Title: Glycine max GLYMA_10G178900 Pyruvate kinase [K7LK37]

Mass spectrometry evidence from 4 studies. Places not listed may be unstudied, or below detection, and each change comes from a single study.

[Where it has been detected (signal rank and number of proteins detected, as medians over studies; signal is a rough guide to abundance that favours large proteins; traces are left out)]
* radicle: rank 1100 of 3100 (1 study)
* leaf: rank 2700 of 4500 (2 studies, 1200 to 4200)
* root: rank 3400 of 5500 (1 study)